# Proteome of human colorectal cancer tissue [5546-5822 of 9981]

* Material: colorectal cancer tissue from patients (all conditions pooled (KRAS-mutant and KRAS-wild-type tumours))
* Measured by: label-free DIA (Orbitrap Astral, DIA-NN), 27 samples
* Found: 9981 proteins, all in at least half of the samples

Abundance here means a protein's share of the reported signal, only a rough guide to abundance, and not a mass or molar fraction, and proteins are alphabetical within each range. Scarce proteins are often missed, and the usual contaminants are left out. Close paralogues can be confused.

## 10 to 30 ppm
Alpha- and gamma-adaptin-binding protein p34 (AAGAB); ATP-dependent translocase ABCB1 (ABCB1); Mitochondrial potassium channel ATP-binding subunit (ABCB8); 1-acylglycerol-3-phosphate O-acyltransferase ABHD5 (ABHD5); Abl interactor 2 (ABI2); Prostatic acid phosphatase (ACP3); Actin filament-associated protein 1-like 2 (AFAP1L2); ATPase family gene 2 protein homolog B (AFG2B); Angiogenic factor with G patch and FHA domains 1 (AGGF1); Alpha-hemoglobin-stabilizing protein (AHSP); Ankyrin repeat and MYND domain-containing protein 2 (ANKMY2); Serine/threonine-protein phosphatase 6 regulatory ankyrin repeat subunit A (ANKRD28).
tRNA endonuclease ANKZF1 (ANKZF1); AP-4 complex subunit sigma-1 (AP4S1); Amyloid beta precursor like protein 2 (APLP2); DNA dC->dU-editing enzyme APOBEC-3C (APOBEC3C); DNA dC->dU-editing enzyme APOBEC-3G (APOBEC3G); Aprataxin (APTX); Rho GTPase-activating protein 26 (ARHGAP26); Rho guanine nucleotide exchange factor 11 (ARHGEF11); Rho guanine nucleotide exchange factor 5 (ARHGEF5); AT-rich interactive domain-containing protein 1B (ARID1B); Arsenite methyltransferase (AS3MT); Activating signal cointegrator 1 complex subunit 1 (ASCC1).
Autophagy-related protein 9A (ATG9A); Beta-1,3-glucosyltransferase (B3GLCT); Breakpoint cluster region protein (BCR); Protein bicaudal D homolog 2 (BICD2); Biogenesis of lysosome-related organelles complex 1 subunit 5 (BLOC1S5); Biorientation of chromosomes in cell division protein 1-like 1 (BOD1L1); Butyrophilin subfamily 3 member A3 (BTN3A3); 18S rRNA (guanine-N(7))-methyltransferase (BUD23); Glycoprotein-N-acetylgalactosamine 3-beta-galactosyltransferase 1 (C1GALT1); C1GALT1-specific chaperone 1 (C1GALT1C1); Calcium-binding and coiled-coil domain-containing protein 2 (CALCOCO2); Leukocyte antigen CD37 (CD37).
Anaphase-promoting complex subunit CDC26 (CDC26); Cell division cycle protein 27 homolog (CDC27); CUB domain-containing protein 1 (CDCP1); Cyclin-dependent kinase 4 (CDK4); Cyclin-dependent kinase inhibitor 1B (CDKN1B); Cyclin-dependent kinase 4 inhibitor C (CDKN2C); Centrosomal AT-AC splicing factor (CENATAC); Complement factor H-related protein 2 (CFHR2); Chromodomain-helicase-DNA-binding protein 2 (CHD2); Neural cell adhesion molecule L1-like protein (CHL1); Polyribonucleotide 5'-hydroxyl-kinase Clp1 (CLP1); CCR4-NOT transcription complex subunit 4 (CNOT4).
CCR4-NOT transcription complex subunit 6-like (CNOT6L); Coatomer subunit zeta-2 (COPZ2); Cytochrome c oxidase assembly protein COX14 (COX14); Rootletin (CROCC); Uncharacterized protein CXorf38 (CXorf38); Cytoplasmic FMR1-interacting protein 2 (CYFIP2); Cytochrome P450 3A5 (CYP3A5); DAZ-associated protein 2 (DAZAP2); mRNA-decapping enzyme 1B (DCP1B); Probable ATP-dependent RNA helicase DDX49 (DDX49); Probable ATP-dependent RNA helicase DDX52 (DDX52); Probable ATP-dependent RNA helicase DDX56 (DDX56).
Diacylglycerol kinase beta (DGKB); Deoxyhypusine synthase (DHPS); Short-chain dehydrogenase/reductase 3 (DHRS3); ATP-dependent RNA helicase DHX29 (DHX29); Putative pre-mRNA-splicing factor ATP-dependent RNA helicase DHX32 (DHX32); ATP-dependent DNA/RNA helicase DHX36 (DHX36); DNA methyltransferase 1-associated protein 1 (DMAP1); Docking protein 2 (DOK2); Docking protein 3 (DOK3); Dystrobrevin alpha (DTNA); Dysbindin (DTNBP1); Segment polarity protein dishevelled homolog DVL-3 (DVL3).
Evolutionarily conserved signaling intermediate in Toll pathway, mitochondrial (ECSIT); EEF1A lysine methyltransferase 4 (EEF1AKMT4); Ephrin-B2 (EFNB2); EH domain-binding protein 1 (EHBP1); Histone-lysine N-methyltransferase EHMT1 (EHMT1); Histone-lysine N-methyltransferase EHMT2 (EHMT2); Band 4.1-like protein 5 (EPB41L5); Ectopic P granules protein 5 homolog (EPG5); Receptor tyrosine-protein kinase erbB-3 (ERBB3); Coagulation factor V (F5); Fanconi anemia core complex-associated protein 100 (FAAP100); Protein FAM210B, mitochondrial (FAM210B).
Protein FAM234A (FAM234A); Protein FAM83B (FAM83B); Protein FAM83D (FAM83D); Ferredoxin-2, mitochondrial (FDX2); Fetuin-B (FETUB); Fibroblast growth factor 2 (FGF2); Acyl-coenzyme A diphosphatase FITM2 (FITM2); Glycerophosphodiester phosphodiesterase 1 (GDE1); Glycosyltransferase 8 domain-containing protein 1 (GLT8D1); Guanine nucleotide-binding protein-like 3-like protein (GNL3L); EKC/KEOPS complex subunit GON7 (GON7); Protein GPR108 (GPR108).
Golgi pH regulator A (GPR89A/GPR89B); GRB2-related adapter protein 2 (GRAP2); Transcription initiation factor IIA subunit 1 (GTF2A1); Translation factor GUF1, mitochondrial (GUF1); Factor VII-activating protease (HABP2); Hyaluronan and proteoglycan link protein 1 (HAPLN1); E3 ubiquitin-protein ligase HERC2 (HERC2); Homogentisate 1,2-dioxygenase (HGD); HLA class II histocompatibility antigen, DM beta chain (HLA-DMB); Iron-sulfur cluster co-chaperone protein HscB (HSCB); 3-keto-steroid reductase/17-beta-hydroxysteroid dehydrogenase 7 (HSD17B7); Interferon-induced protein with tetratricopeptide repeats 2 (IFIT2).
Probable non-functional immunoglobulin heavy variable 3-38 (IGHV3-38); Immortalization up-regulated protein (IMUP); Inner centromere protein (INCENP); Integrator complex subunit 1 (INTS1); Integrator complex subunit 5 (INTS5); Importin-11 (IPO11); Importin-8 (IPO8); Iron-responsive element-binding protein 2 (IREB2); Integrin alpha-IIb (ITGA2B); Bifunctional arginine demethylase and lysyl-hydroxylase JMJD6 (JMJD6); Kinetochore-associated protein 1 (KNTC1); Leukocyte-associated immunoglobulin-like receptor 1 (LAIR1).
Leukocyte receptor cluster member 9 (LENG9); Serine/threonine-protein kinase LMTK2 (LMTK2); DISP complex protein LRCH3 (LRCH3); Leucine-rich repeat-containing protein 20 (LRRC20); LYR motif-containing protein 2 (LYRM2); LysM and putative peptidoglycan-binding domain-containing protein 2 (LYSMD2); Protein MAK16 homolog (MAK16); Mitogen-activated protein kinase kinase kinase 5 (MAP3K5); MAP7 domain-containing protein 1 (MAP7D1); E3 ubiquitin-protein ligase MARCHF5 (MARCHF5); Malignant fibrous histiocytoma-amplified sequence 1 (MFHAS1); Matrix Gla protein (MGP).
Uroporphyrinogen-III synthase (Mgu); [F-actin]-monooxygenase MICAL2 (MICAL2); Uncharacterized protein MISP3 (MISP3); E3 ubiquitin-protein ligase makorin-1 (MKRN1); DNA mismatch repair protein Mlh1 (MLH1); Melanophilin (MLPH); MOB kinase activator 3A (MOB3A); Motile sperm domain-containing protein 2 (MOSPD2); DNA-3-methyladenine glycosylase (MPG); MAGUK p55 subfamily member 7 (MPP7); rRNA methyltransferase 1, mitochondrial (MRM1); Metastasis-associated protein MTA3 (MTA3).
Phosphatidylinositol-3-phosphate phosphatase MTMR1 (MTMR1); Phosphatidylinositol-3,5-bisphosphate 3-phosphatase MTMR6 (MTMR6); Methionine synthase (MTR); Mitochondrial transcription rescue factor 1 (MTRES1); Matrix remodeling-associated protein 8 (MXRA8); Myelin expression factor 2 (MYEF2); N-alpha-acetyltransferase 30 (NAA30); NAD kinase (NADK); Complex I intermediate-associated protein 30, mitochondrial (NDUFAF1); NADH dehydrogenase [ubiquinone] 1 subunit C1, mitochondrial (NDUFC1); NF-X1-type zinc finger protein NFXL1 (NFXL1); Neuroguidin (NGDN).
NLR family member X1 (NLRX1); NmrA-like family domain-containing protein 1 (NMRAL1); Nucleolar protein 14 (NOP14); Nostrin (NOSTRIN); NPC intracellular cholesterol transporter 1 (NPC1); Nephronectin (NPNT); Protein FAN (NSMAF); NAD-capped RNA hydrolase NUDT12 (NUDT12); ORM1-like protein 2 (ORMDL2); Oxysterol-binding protein-related protein 1 (OSBPL1A); Oxidoreductase NAD-binding domain-containing protein 1 (OXNAD1); Protein kinase C and casein kinase substrate in neurons protein 3 (PACSIN3).
Phosphoprotein associated with glycosphingolipid-enriched microdomains 1 (PAG1); Peptidyl-glycine alpha-amidating monooxygenase (PAM); InaD-like protein (PATJ); Phosducin-like protein (PDCL); PDZK1-interacting protein 1 (PDZK1IP1); Inactive tyrosine-protein kinase PEAK1 (PEAK1); Phosphorylase b kinase regulatory subunit alpha, liver isoform (PHKA2); PHD and RING finger domain-containing protein 1 (PHRF1); Phosphatidylinositol 4-phosphate 5-kinase type-1 gamma (PIP5K1C); Cytosolic phospholipase A2 (PLA2G4A); Pleckstrin homology domain-containing family A member 1 (PLEKHA1); Plexin-C1 (PLXNC1).
RNA-binding protein PNO1 (PNO1); DNA-directed RNA polymerases I, II, and III subunit RPABC4 (POLR2K); DNA-directed RNA polymerase III subunit RPC6 (POLR3F); POU domain, class 2, transcription factor 1 (POU2F1); 5'-AMP-activated protein kinase subunit beta-2 (PRKAB2); cAMP-dependent protein kinase type I-beta regulatory subunit (PRKAR1B); Pre-mRNA-processing factor 39 (PRPF39); Phosphoribosyltransferase domain-containing protein 1 (PRTFDC1); Phosphatidylserine synthase 1 (PTDSS1); Receptor-type tyrosine-protein phosphatase gamma (PTPRG); Pumilio homolog 2 (PUM2); Ras-related protein Rab-3A (RAB3A).
Ras GTPase-activating protein 2 (RASA2); RNA-binding protein 5 (RBM5); RCC1-like G exchanging factor-like protein (RCC1L); RNA 3'-terminal phosphate cyclase-like protein (RCL1); RNA exonuclease 4 (REXO4); MHC class II regulatory factor RFX1 (RFX1); Regulator of G-protein signaling 19 (RGS19); Receptor-interacting serine/threonine-protein kinase 2 (RIPK2); Rho family-interacting cell polarization regulator 1 (RIPOR1); Ribosome production factor 2 homolog (RPF2); Ribosomal protein uL30-like (RPL7L1); Replication termination factor 2 (RTF2).
Retinoic acid receptor RXR-beta (RXRB); Protein Smaug homolog 2 (SAMD4B); Spindle assembly abnormal protein 6 homolog (SASS6); Scavenger receptor class B member 1 (SCARB1); Sec1 family domain-containing protein 2 (SCFD2); Secretogranin-2 (SCG2); Protein-associating with the carboxyl-terminal domain of ezrin (SCYL3); Syntenin-2 (SDCBP2); Epimerase family protein SDR39U1 (SDR39U1); Sentrin-specific protease 3 (SENP3); Scm-like with four MBT domains protein 1 (SFMBT1); Secreted frizzled-related protein 2 (SFRP2).
Splicing factor, suppressor of white-apricot homolog (SFSWAP); Sideroflexin-4 (SFXN4); Epsilon-sarcoglycan (SGCE); SH3 domain-containing protein 19 (SH3D19); SH3 domain-containing YSC84-like protein 1 (SH3YL1); Solute carrier family 25 member 48 (SLC25A48); Long-chain fatty acid transport protein 1 (SLC27A1); Long-chain fatty acid transport protein 6 (SLC27A6); Schlafen family member 11 (SLFN11); Antileukoproteinase (SLPI); Sphingomyelin phosphodiesterase 3 (SMPD3); Sorting nexin-33 (SNX33).
Ankyrin repeat domain-containing protein SOWAHA (SOWAHA); Sperm-associated antigen 7 (SPAG7); Spartin (SPART); 28S rRNA (uridine-N(3))-methyltransferase (SPOUT1); Serine/arginine-rich splicing factor 8 (SRSF8); Sarcospan (SSPN); Type 2 lactosamine alpha-2,3-sialyltransferase (ST3GAL6); Cohesin subunit SA-1 (STAG1); Double-stranded RNA-binding protein Staufen homolog 2 (STAU2); Metalloreductase STEAP4 (STEAP4); Striatin-4 (STRN4); Nesprin-3 (SYNE3).
Transcription initiation factor TFIID subunit 7 (TAF7); TBC1 domain family member 2B (TBC1D2B); TBC1 domain family member 8B (TBC1D8B); Transcription elongation factor A protein-like 3 (TCEAL3); Transcription factor 20 (TCF20); Telomere length regulation protein TEL2 homolog (TELO2); Dimethyladenosine transferase 2, mitochondrial (TFB2M); Thrombospondin-3 (THBS3); Protein THEMIS2 (THEMIS2); Thymidine kinase 2, mitochondrial (TK2); Serine/threonine-protein kinase tousled-like 1 (TLK1); Transmembrane protein 128 (TMEM128).
Transmembrane protein 45B (TMEM45B); Transmembrane protein 9B (TMEM9B); Transmembrane protein with metallophosphoesterase domain (TMPPE); Transmembrane protease serine 2 (TMPRSS2); Thiamine pyrophosphokinase 1 (TPK1); Tubulin polymerization-promoting protein (TPPP); Trafficking protein particle complex subunit 12 (TRAPPC12); E3 ubiquitin-protein ligase TRIM4 (TRIM4); Tripartite motif-containing protein 5 (TRIM5); tRNA-splicing endonuclease subunit Sen34 (TSEN34); Tetraspanin-14 (TSPAN14); Ubiquitin-like protein 5 (UBL5).
Ubiquilin-4 (UBQLN4); E3 ubiquitin-protein ligase UBR2 (UBR2); Small subunit processome component 20 homolog (UTP20); Protein UXT (UXT); Vesicle-associated membrane protein 4 (VAMP4); Vacuolar ATPase assembly protein VMA22 (VMA22); Vacuolar protein sorting-associated protein 37A (VPS37A); WD repeat-containing protein 7 (WDR7); WD repeat-containing protein 89 (WDR89); Xanthine dehydrogenase/oxidase (XDH); Zinc finger CCCH domain-containing protein 13 (ZC3H13); Zinc finger C3HC-type protein 1 (ZC3HC1).
Zinc finger protein 687 (ZNF687).